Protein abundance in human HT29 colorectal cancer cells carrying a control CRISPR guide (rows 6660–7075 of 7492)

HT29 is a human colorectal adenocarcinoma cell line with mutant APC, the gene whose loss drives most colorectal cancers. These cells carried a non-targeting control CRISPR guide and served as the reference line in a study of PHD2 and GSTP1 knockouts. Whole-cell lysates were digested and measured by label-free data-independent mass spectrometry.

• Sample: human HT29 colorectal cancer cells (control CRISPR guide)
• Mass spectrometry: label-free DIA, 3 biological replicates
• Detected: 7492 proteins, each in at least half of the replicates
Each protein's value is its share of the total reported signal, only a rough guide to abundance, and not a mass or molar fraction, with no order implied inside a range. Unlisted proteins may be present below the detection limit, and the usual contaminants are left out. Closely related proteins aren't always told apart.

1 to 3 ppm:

| gene name | protein name |
| --- | --- |
| AASS | Alpha-aminoadipic semialdehyde synthase, mitochondrial |
| ABHD17C | Alpha/beta hydrolase domain-containing protein 17C |
| ABL1 | Tyrosine-protein kinase ABL1 |
| ACSF2 | Medium-chain acyl-CoA ligase ACSF2, mitochondrial |
| ADAM19 | Disintegrin and metalloproteinase domain-containing protein 19 |
| ADGRF1 | Adhesion G-protein coupled receptor F1 |
| AFF1 | AF4/FMR2 family member 1 |
| AGTPBP1 | Cytosolic carboxypeptidase 1 |
| AHDC1 | Transcription factor Gibbin |
| AKR1C3 | Aldo-keto reductase family 1 member C3 |
| ALDH3B1 | Aldehyde dehydrogenase family 3 member B1 |
| ALKBH3 | Alpha-ketoglutarate-dependent dioxygenase alkB homolog 3 |
| AMOTL2 | Angiomotin-like protein 2 |
| ANKIB1 | Ankyrin repeat and IBR domain-containing protein 1 |
| ANKRD39 | Ankyrin repeat domain-containing protein 39 |
| AP1S2 | AP-1 complex subunit sigma-2 |
| APH1A | Gamma-secretase subunit APH-1A |
| ARHGAP45 | Rho GTPase-activating protein 45 |
| ARHGEF3 | Rho guanine nucleotide exchange factor 3 |
| ARHGEF5 | Rho guanine nucleotide exchange factor 5 |
| ARNT | Aryl hydrocarbon receptor nuclear translocator |
| ATF2 | Cyclic AMP-dependent transcription factor ATF-2 |
| ATG13 | Autophagy-related protein 13 |
| ATXN1 | Ataxin-1 |
| B4GALT3 | Beta-1,4-galactosyltransferase 3 |
| BARD1 | BRCA1-associated RING domain protein 1 |
| BICRAL | BRD4-interacting chromatin-remodeling complex-associated protein-like |
| BRAF | Serine/threonine-protein kinase B-raf |
| BRD9 | Bromodomain-containing protein 9 |
| BRPF3 | Bromodomain and PHD finger-containing protein 3 |
| BRSK2 | Serine/threonine-protein kinase BRSK2 |
| BRWD1 | Bromodomain and WD repeat-containing protein 1 |
| BTRC | F-box/WD repeat-containing protein 1A |
| C11orf52 | Uncharacterized protein C11orf52 |
| C12orf57 | Protein C10 |
| C19orf47 | Uncharacterized protein C19orf47 |
| C1orf43 | Protein C1orf43 |
| C2CD2L | Phospholipid transfer protein C2CD2L |
| C6orf132 | Uncharacterized protein C6orf132 |
| C9orf40 | Uncharacterized protein C9orf40 |
| C9orf72 | Guanine nucleotide exchange factor C9orf72 |
| CA8 | Carbonic anhydrase-related protein |
| CAB39L | Calcium-binding protein 39-like |
| CABIN1 | Calcineurin-binding protein cabin-1 |
| CACNB3 | Voltage-dependent L-type calcium channel subunit beta-3 |
| CBR3 | Carbonyl reductase [NADPH] 3 |
| CCDC32 | Coiled-coil domain-containing protein 32 |
| CCNE1 | G1/S-specific cyclin-E1 |
| CCNYL1 | Cyclin-Y-like protein 1 |
| CD99 | CD99 antigen |
| CDAN1 | Codanin-1 |
| CDK10 | Cyclin-dependent kinase 10 |
| CEMIP2 | Cell surface hyaluronidase CEMIP2 |
| CENPN | Centromere protein N |
| CEP20 | Centrosomal protein 20 |
| CHD9 | Chromodomain-helicase-DNA-binding protein 9 |
| CHKB | Choline/ethanolamine kinase |
| CHMP4C | Charged multivesicular body protein 4c |
| CLCC1 | Chloride channel CLIC-like protein 1 |
| CLEC16A | Protein CLEC16A |
| CNTNAP3B/CNTNAP3 | Contactin-associated protein-like 3B |
| COQ10B | Coenzyme Q-binding protein COQ10 homolog B, mitochondrial |
| COX18 | Cytochrome c oxidase assembly protein COX18, mitochondrial |
| CPLX1 | Complexin-1 |
| CROCC | Rootletin |
| CRY1 | Cryptochrome-1 |
| CRYBG2 | Beta/gamma crystallin domain-containing protein 2 |
| DAB2 | Disabled homolog 2 |
| DENND2D | DENN domain-containing protein 2D |
| DMAC2L | ATP synthase subunit s, mitochondrial |
| DMXL2 | DmX-like protein 2 |
| DNAJB2 | DnaJ homolog subfamily B member 2 |
| DNAJC14 | DnaJ homolog subfamily C member 14 |
| DNAL1 | Dynein axonemal light chain 1 |
| DOK1 | Docking protein 1 |
| DOP1B | Protein DOP1B |
| DPP4 | Dipeptidyl peptidase 4 |
| DPP8 | Dipeptidyl peptidase 8 |
| EEIG2 | EEIG family member 2 |
| EEPD1 | Endonuclease/exonuclease/phosphatase family domain-containing protein 1 |
| EIF2AK1 | Eukaryotic translation initiation factor 2-alpha kinase 1 |
| ELF3 | ETS-related transcription factor Elf-3 |
| ELOVL5 | Very long chain fatty acid elongase 5 |
| EME1 | Structure-specific endonuclease subunit EME1 |
| ENTR1 | Endosome-associated-trafficking regulator 1 |
| EPM2AIP1 | EPM2A-interacting protein 1 |
| EPN3 | Epsin-3 |
| ERCC4 | DNA repair endonuclease XPF |
| ERO1B | ERO1-like protein beta |
| F8A1 | 40-kDa huntingtin-associated protein |
| FAM204A | Protein FAM204A |
| FAM234A | Protein FAM234A |
| FAM83F | Protein FAM83F |
| FANCE | Fanconi anemia group E protein |
| FANCL | E3 ubiquitin-protein ligase FANCL |
| FBXL20 | F-box/LRR-repeat protein 20 |
| FBXO44 | F-box only protein 44 |
| FOXJ3 | Forkhead box protein J3 |
| FZR1 | Fizzy-related protein homolog |
| GALNT5 | Polypeptide N-acetylgalactosaminyltransferase 5 |
| GAS2L1 | GAS2-like protein 1 |
| GBA2 | Non-lysosomal glucosylceramidase |
| GDE1 | Glycerophosphodiester phosphodiesterase 1 |
| GK | Glycerol kinase |
| GPATCH2 | G patch domain-containing protein 2 |
| GSTO2 | Glutathione S-transferase omega-2 |
| GZF1 | GDNF-inducible zinc finger protein 1 |
| HDAC7 | Histone deacetylase 7 |
| HECA | Headcase protein homolog |
| HMBOX1 | Homeobox-containing protein 1 |
| HMGXB4 | HMG domain-containing protein 4 |
| HOXB4 | Homeobox protein Hox-B4 |
| HOXB7 | Homeobox protein Hox-B7 |
| HSF2 | Heat shock factor protein 2 |
| ICAM5 | Intercellular adhesion molecule 5 |
| IFT20 | Intraflagellar transport protein 20 homolog |
| IFT46 | Intraflagellar transport protein 46 homolog |
| IFT57 | Intraflagellar transport protein 57 homolog |
| IGF1R | Insulin-like growth factor 1 receptor |
| IL17RA | Interleukin-17 receptor A |
| ING2 | Inhibitor of growth protein 2 |
| INO80E | INO80 complex subunit E |
| INSR | Insulin receptor |
| IPO13 | Importin-13 |
| IRAK4 | Interleukin-1 receptor-associated kinase 4 |
| JADE1 | Protein Jade-1 |
| JAG2 | Protein jagged-2 |
| KBTBD11 | Kelch repeat and BTB domain-containing protein 11 |
| KBTBD4 | Kelch repeat and BTB domain-containing protein 4 |
| KDELR1 | ER lumen protein-retaining receptor 1 |
| KDM2B | Lysine-specific demethylase 2B |
| KDM4A | Lysine-specific demethylase 4A |
| KHNYN | Protein KHNYN |
| KIF13A | Kinesin-like protein KIF13A |
| KLF4 | Krueppel-like factor 4 |
| KLHL8 | Kelch-like protein 8 |
| KRIT1 | Krev interaction trapped protein 1 |
| LAMA3 | Laminin subunit alpha-3 |
| LARP6 | La-related protein 6 |
| LATS1 | Serine/threonine-protein kinase LATS1 |
| LIAS | Lipoyl synthase, mitochondrial |
| LIX1L | LIX1-like protein |
| LMO7 | LIM domain only protein 7 |
| LRRC8D | Volume-regulated anion channel subunit LRRC8D |
| MACC1 | Metastasis-associated in colon cancer protein 1 |
| MACIR | Macrophage immunometabolism regulator |
| MAFK | Transcription factor MafK |
| MAGEA2 | Melanoma-associated antigen 2 |
| MAPK7 | Mitogen-activated protein kinase 7 |
| MAPK8IP3 | C-Jun-amino-terminal kinase-interacting protein 3 |
| MARK1 | Serine/threonine-protein kinase MARK1 |
| MAST2 | Microtubule-associated serine/threonine-protein kinase 2 |
| MASTL | Serine/threonine-protein kinase greatwall |
| MBD1 | Methyl-CpG-binding domain protein 1 |
| MBD4 | Methyl-CpG-binding domain protein 4 |
| MCUB | Calcium uniporter regulatory subunit MCUb, mitochondrial |
| MED11 | Mediator of RNA polymerase II transcription subunit 11 |
| METTL18 | Histidine protein methyltransferase 1 homolog |
| METTL9 | Protein-L-histidine N-pros-methyltransferase |
| MFHAS1 | Malignant fibrous histiocytoma-amplified sequence 1 |
| MGRN1 | E3 ubiquitin-protein ligase MGRN1 |
| MIS18BP1 | Mis18-binding protein 1 |
| MKNK1 | MAP kinase-interacting serine/threonine-protein kinase 1 |
| MMAA | Methylmalonic aciduria type A protein, mitochondrial |
| MPZL2 | Myelin protein zero-like protein 2 |
| MRC2 | C-type mannose receptor 2 |
| MSX1 | Homeobox protein MSX-1 |
| MTFR2 | Mitochondrial fission regulator 2 |
| MTMR4 | Phosphatidylinositol-3,5-bisphosphate 3-phosphatase MTMR4 |
| N4BP2L2 | NEDD4-binding protein 2-like 2 |
| NDST1 | Bifunctional heparan sulfate N-deacetylase/N-sulfotransferase 1 |
| NDUFB7 | NADH dehydrogenase [ubiquinone] 1 beta subcomplex subunit 7 |
| NFATC2 | Nuclear factor of activated T-cells, cytoplasmic 2 |
| NFX1 | Transcriptional repressor NF-X1 |
| NMNAT3 | Nicotinamide/nicotinic acid mononucleotide adenylyltransferase 3 |
| NR3C1 | Glucocorticoid receptor |
| NSUN3 | tRNA (cytosine(34)-C(5))-methyltransferase, mitochondrial |
| NTSR1 | Neurotensin receptor type 1 |
| OBI1 | ORC ubiquitin ligase 1 |
| ODF2 | Outer dense fiber protein 2 |
| OTULINL | Inactive ubiquitin thioesterase OTULINL |
| PACS2 | Phosphofurin acidic cluster sorting protein 2 |
| PAN2 | PAN2-PAN3 deadenylation complex catalytic subunit PAN2 |
| PARVB | Beta-parvin |
| PCNX3 | Pecanex-like protein 3 |
| PDE4DIP | Myomegalin |
| PHF1 | PHD finger protein 1 |
| PHF12 | PHD finger protein 12 |
| PJA2 | E3 ubiquitin-protein ligase Praja-2 |
| PLD1 | Phospholipase D1 |
| PLEKHA2 | Pleckstrin homology domain-containing family A member 2 |
| PLPP3 | Phospholipid phosphatase 3 |
| PMM1 | Phosphomannomutase 1 |
| PMS1 | PMS1 protein homolog 1 |
| PNKD | Probable thioesterase PNKD |
| POLI | DNA polymerase iota |
| POLR2M | DNA-directed RNA polymerase II subunit GRINL1A |
| PPFIA3 | Liprin-alpha-3 |
| PPP1R11 | E3 ubiquitin-protein ligase PPP1R11 |
| PPP1R16A | Protein phosphatase 1 regulatory subunit 16A |
| PRDM16 | Histone-lysine N-methyltransferase PRDM16 |
| PRMT9 | Protein arginine N-methyltransferase 9 |
| PTPN14 | Tyrosine-protein phosphatase non-receptor type 14 |
| PTPN3 | Tyrosine-protein phosphatase non-receptor type 3 |
| PTPRU | Receptor-type tyrosine-protein phosphatase U |
| PYROXD1 | Pyridine nucleotide-disulfide oxidoreductase domain-containing protein 1 |
| RAB28 | Ras-related protein Rab-28 |
| RALGAPA1 | Ral GTPase-activating protein subunit alpha-1 |
| RAP2A | Ras-related protein Rap-2a |
| RASGRP2 | RAS guanyl-releasing protein 2 |
| RASSF3 | Ras association domain-containing protein 3 |
| RBBP8 | DNA endonuclease RBBP8 |
| RFTN1 | Raftlin |
| RFX2 | DNA-binding protein RFX2 |
| RGL3 | Ral guanine nucleotide dissociation stimulator-like 3 |
| RIC1 | Guanine nucleotide exchange factor subunit RIC1 |
| RINL | Ras and Rab interactor-like protein |
| RNF10 | E3 ubiquitin-protein ligase RNF10 |
| RNF113A | E3 ubiquitin-protein ligase RNF113A |
| RNF168 | E3 ubiquitin-protein ligase RNF168 |
| RNF34 | E3 ubiquitin-protein ligase RNF34 |
| RPUSD1 | RNA pseudouridylate synthase domain-containing protein 1 |
| RTN4R | Reticulon-4 receptor |
| RUFY2 | RUN and FYVE domain-containing protein 2 |
| RUFY3 | Protein RUFY3 |
| RUNX2 | Runt-related transcription factor 2 |
| S100PBP | S100P-binding protein |
| SAFB2 | Scaffold attachment factor B2 |
| SAP30L | Histone deacetylase complex subunit SAP30L |
| SARDH | Sarcosine dehydrogenase, mitochondrial |
| SARG | Specifically androgen-regulated gene protein |
| SCAI | Protein SCAI |
| SECISBP2 | Selenocysteine insertion sequence-binding protein 2 |
| SERGEF | Secretion-regulating guanine nucleotide exchange factor |
| SIK2 | Serine/threonine-protein kinase SIK2 |
| SLC12A9 | Solute carrier family 12 member 9 |
| SLC18B1 | MFS-type transporter SLC18B1 |
| SLC25A39 | Mitochondrial glutathione transporter SLC25A39 |
| SLC25A51 | Mitochondrial nicotinamide adenine dinucleotide transporter SLC25A51 |
| SLC39A4 | Zinc transporter ZIP4 |
| SLC6A6 | Sodium- and chloride-dependent taurine transporter |
| SLC6A8 | Sodium- and chloride-dependent creatine transporter 1 |
| SLC9A1 | Sodium/hydrogen exchanger 1 |
| SLF2 | SMC5-SMC6 complex localization factor protein 2 |
| SMUG1 | Single-strand selective monofunctional uracil DNA glycosylase |
| SMYD4 | Protein-lysine N-methyltransferase SMYD4 |
| SNAPC5 | snRNA-activating protein complex subunit 5 |
| SNRNP48 | U11/U12 small nuclear ribonucleoprotein 48 kDa protein |
| SNX10 | Sorting nexin-10 |
| SNX16 | Sorting nexin-16 |
| SNX21 | Sorting nexin-21 |
| SNX33 | Sorting nexin-33 |
| SP110 | Sp110 nuclear body protein |
| SPOP | Speckle-type POZ protein |
| SPRYD3 | SPRY domain-containing protein 3 |
| SRPX | Sushi repeat-containing protein SRPX |
| ST6GALNAC4 | Alpha-N-acetyl-neuraminyl-2,3-beta-galactosyl-1,3-N-acetyl-galactosaminide alpha-2,6-sialyltransferase |
| STRIP2 | Striatin-interacting protein 2 |
| SUV39H1 | Histone-lysine N-methyltransferase SUV39H1 |
| SUV39H2 | Histone-lysine N-methyltransferase SUV39H2 |
| SYT7 | Synaptotagmin-7 |
| SYTL3 | Synaptotagmin-like protein 3 |
| TAB3 | TGF-beta-activated kinase 1 and MAP3K7-binding protein 3 |
| TADA1 | Transcriptional adapter 1 |
| TASP1 | Threonine aspartase 1 |
| TBC1D22B | TBC1 domain family member 22B |
| THUMPD2 | U6 snRNA (guanine-N(2))-methyltransferase THUMPD2 |
| TLCD1 | TLC domain-containing protein 1 |
| TLCD4 | TLC domain-containing protein 4 |
| TMC6 | Transmembrane channel-like protein 6 |
| TMCO4 | Transmembrane and coiled-coil domain-containing protein 4 |
| TMED3 | Transmembrane emp24 domain-containing protein 3 |
| TMEM168 | Transmembrane protein 168 |
| TMEM38B | Trimeric intracellular cation channel type B |
| TMEM59 | Transmembrane protein 59 |
| TMPPE | Transmembrane protein with metallophosphoesterase domain |
| TNS2 | Tensin-2 |
| TOMM7 | Mitochondrial import receptor subunit TOM7 homolog |
| TP73 | Tumor protein p73 |
| TPST1 | Protein-tyrosine sulfotransferase 1 |
| TRDMT1 | tRNA (cytosine(38)-C(5))-methyltransferase |
| TSPAN9 | Tetraspanin-9 |
| TSPYL2 | Testis-specific Y-encoded-like protein 2 |
| TTPAL | Alpha-tocopherol transfer protein-like |
| UBE3D | E3 ubiquitin-protein ligase E3D |
| UNC13D | Protein unc-13 homolog D |
| UQCC4 | Ubiquinol-cytochrome c reductase complex assembly factor 4 |
| VEZT | Vezatin |
| VWA1 | von Willebrand factor A domain-containing protein 1 |
| WDR59 | GATOR2 complex protein WDR59 |
| WDR83 | WD repeat domain-containing protein 83 |
| WDTC1 | WD and tetratricopeptide repeats protein 1 |
| WWTR1 | WW domain-containing transcription regulator protein 1 |
| XPR1 | Solute carrier family 53 member 1 |
| ZBTB2 | Zinc finger and BTB domain-containing protein 2 |
| ZFC3H1 | Zinc finger C3H1 domain-containing protein |
| ZFP1 | Zinc finger protein 1 homolog |
| ZFY/ZFX | Zinc finger Y-chromosomal protein |
| ZMYND11 | Zinc finger MYND domain-containing protein 11 |
| ZNF131 | Zinc finger protein 131 |
| ZNF184 | Zinc finger protein 184 |
| ZNF189 | Zinc finger protein 189 |
| ZNF200 | Zinc finger protein 200 |
| ZNF277 | Zinc finger protein 277 |
| ZNF280D | Zinc finger protein 280D |
| ZNF443 | Zinc finger protein 443 |
| ZNF526 | Zinc finger protein 526 |
| ZNF561 | Zinc finger protein 561 |
| ZNF654 | Zinc finger protein 654 |
| ZNF708 | Zinc finger protein 708 |
| ZNF800 | Zinc finger protein 800 |
| ZNF808 | Zinc finger protein 808 |
| ZRANB3 | DNA annealing helicase and endonuclease ZRANB3 |
| ZUP1 | Zinc finger-containing ubiquitin peptidase 1 |

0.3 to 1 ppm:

| symbol | name |
| --- | --- |
| ABHD3 | Phospholipase ABHD3 |
| ADAP1 | Arf-GAP with dual PH domain-containing protein 1 |
| ADGRL1 | Adhesion G protein-coupled receptor L1 |
| AGRN | Agrin |
| AP5B1 | AP-5 complex subunit beta-1 |
| APPBP2 | Amyloid protein-binding protein 2 |
| ARSB | Arylsulfatase B |
| ASB1 | Ankyrin repeat and SOCS box protein 1 |
| ATAD5 | ATPase family AAA domain-containing protein 5 |
| ATG14 | Beclin 1-associated autophagy-related key regulator |
| BMAL1 | Basic helix-loop-helix ARNT-like protein 1 |
| BMP4 | Bone morphogenetic protein 4 |
| C8orf76/ZHX1-C8orf76 | Uncharacterized protein C8orf76 |
| CCM2 | Cerebral cavernous malformations 2 protein |
| CDK13 | Cyclin-dependent kinase 13 |
| CDKN1C | Cyclin-dependent kinase inhibitor 1C |
| CENPK | Centromere protein K |
| CHST6 | Carbohydrate sulfotransferase 6 |
| CLN8 | Protein CLN8 |
| CPAP | Centrosomal P4.1-associated protein |
| CST6 | Cystatin-M |
| CYB561 | Transmembrane ascorbate-dependent reductase CYB561 |
| DPAGT1 | UDP-N-acetylglucosamine--dolichyl-phosphate N-acetylglucosaminephosphotransferase |
| DTX2 | Probable E3 ubiquitin-protein ligase DTX2 |
| EPHA4 | Ephrin type-A receptor 4 |
| FAAH | Fatty-acid amide hydrolase 1 |
| FAAP100 | Fanconi anemia core complex-associated protein 100 |
| FAM76B | Protein FAM76B |
| FAM89B | Leucine repeat adapter protein 25 |
| GGNBP2 | Gametogenetin-binding protein 2 |
| GK2 | Glycerol kinase 2 |
| GPRIN1 | G protein-regulated inducer of neurite outgrowth 1 |
| H1-6 | Histone H1t |
| HELB | DNA helicase B |
| HIGD2A | HIG1 domain family member 2A, mitochondrial |
| IFT140 | Intraflagellar transport protein 140 homolog |
| IFT172 | Intraflagellar transport protein 172 homolog |
| IMMP2L | Mitochondrial inner membrane protease subunit 2 |
| IRF5 | Interferon regulatory factor 5 |
| ISG20 | Interferon-stimulated gene 20 kDa protein |
| JADE2 | E3 ubiquitin-protein ligase Jade-2 |
| JADE3 | Protein Jade-3 |
| KANK1 | KN motif and ankyrin repeat domain-containing protein 1 |
| KAT6A | Histone acetyltransferase KAT6A |
| KAZN | Kazrin |
| KCTD17 | BTB/POZ domain-containing protein KCTD17 |
| KRT20 | Keratin, type I cytoskeletal 20 |
| LMBR1 | Limb region 1 protein homolog |
| MACO1 | Macoilin |
| MAPKAPK5 | MAP kinase-activated protein kinase 5 |
| MCEE | Methylmalonyl-CoA epimerase, mitochondrial |
| Mgu | Uroporphyrinogen-III synthase |
| MICALL1 | MICAL-like protein 1 |
| MIF4GD | MIF4G domain-containing protein |
| NEK1 | Serine/threonine-protein kinase Nek1 |
| NFATC3 | Nuclear factor of activated T-cells, cytoplasmic 3 |
| NUDT14 | Uridine diphosphate glucose pyrophosphatase NUDT14 |
| NUDT18 | 8-oxo-dGDP phosphatase NUDT18 |
| PABIR1 | PPP2R1A-PPP2R2A-interacting phosphatase regulator 1 |
| PCSK9 | Proprotein convertase subtilisin/kexin type 9 |
| PDE4B | 3',5'-cyclic-AMP phosphodiesterase 4B |
| PEX19 | Peroxisomal biogenesis factor 19 |
| PHLDA3 | Pleckstrin homology-like domain family A member 3 |
| PHYKPL | 5-phosphohydroxy-L-lysine phospho-lyase |
| PLD6 | Mitochondrial cardiolipin hydrolase |
| PLEKHA6 | Pleckstrin homology domain-containing family A member 6 |
| PLEKHA7 | Pleckstrin homology domain-containing family A member 7 |
| PRDM15 | PR domain zinc finger protein 15 |
| PRKCE | Protein kinase C epsilon type |
| PRKCH | Protein kinase C eta type |
| PTPRJ | Receptor-type tyrosine-protein phosphatase eta |
| PWWP3A | PWWP domain-containing DNA repair factor 3A |
| RADX | RPA-related protein RADX |
| RASA2 | Ras GTPase-activating protein 2 |
| REX1BD | Required for excision 1-B domain-containing protein |
| SEMA6B | Semaphorin-6B |
| SETD6 | N-lysine methyltransferase SETD6 |
| SH3BP5L | SH3 domain-binding protein 5-like |
| SIK3 | Serine/threonine-protein kinase SIK3 |
| SLC41A3 | Solute carrier family 41 member 3 |
| SORBS1 | Sorbin and SH3 domain-containing protein 1 |
| SPATA20 | Spermatogenesis-associated protein 20 |
| STK11 | Serine/threonine-protein kinase STK11 |
| STX2 | Syntaxin-2 |
| TCP11L1 | T-complex protein 11-like protein 1 |
| TGFBR1 | TGF-beta receptor type-1 |
| TMEM222 | Transmembrane protein 222 |
| TOP1MT | DNA topoisomerase I, mitochondrial |
| TRAF3IP1 | TRAF3-interacting protein 1 |
| TRAPPC14 | Trafficking protein particle complex subunit 14 |
| TTC12 | Tetratricopeptide repeat protein 12 |
| VKORC1 | Vitamin K epoxide reductase complex subunit 1 |
| ZBTB9 | Zinc finger and BTB domain-containing protein 9 |
| ZFYVE1 | Zinc finger FYVE domain-containing protein 1 |
| ZFYVE21 | Zinc finger FYVE domain-containing protein 21 |
| ZNF320 | Zinc finger protein 320 |
| ZNF324 | Zinc finger protein 324A |
| ZNF462 | Zinc finger protein 462 |
| ZNF516 | Zinc finger protein 516 |
| ZNF770 | Zinc finger protein 770 |
| ZNF771 | Zinc finger protein 771 |
| ZNF827 | Zinc finger protein 827 |